Tb10.v4.0033 – pumillo RNA binding protein PUF1, Trypanosoma brucei

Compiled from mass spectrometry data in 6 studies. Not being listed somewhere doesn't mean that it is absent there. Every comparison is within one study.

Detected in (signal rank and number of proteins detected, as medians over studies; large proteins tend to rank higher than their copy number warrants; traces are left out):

- bloodstream form; no. 1100 of 3900 (1 study)
- cultured cells; no. 1200 of 3700 (3 studies, 790 to 1900)

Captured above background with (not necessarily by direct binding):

- mitochondria-enriched lysates of Trypanosoma brucei cells | TAC53 pull-down vs control pull-down | quantified only in TAC53 bait (n=3, technical repeats)
- streptavidin pull-downs from procyclic Trypanosoma brucei cells | ALPH1-TurboID (endogenous) vs parental cells without TurboID | quantified only in ALPH1 endogenous (n=2)
- streptavidin pull-downs from procyclic Trypanosoma brucei cells | CMGC kinase-TurboID vs parental cells without TurboID | quantified only in CMGC kinase bait (n=3)